Yersinia pestis clpB Chaperone protein ClpB

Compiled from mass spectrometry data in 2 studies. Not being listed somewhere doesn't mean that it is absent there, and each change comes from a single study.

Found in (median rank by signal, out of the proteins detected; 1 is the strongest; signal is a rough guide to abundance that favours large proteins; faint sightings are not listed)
* cultured cells  #45 of 1600 (1 study)
* flea proventriculus (Yersinia pestis with Xenopsylla cheopis)  #370 of 1300 (1 study)

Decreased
* Yersinia pestis KIM10+ grown in LB broth at 21 °C to mid-exponential phase; hdfR deletion vs wild type, grown at 21 °C: 1.7-fold (n=5)
* Yersinia pestis KIM10+ grown in LB broth at 37 °C to mid-exponential phase; hdfR deletion vs wild type, grown at 37 °C: 1.7-fold (n=5)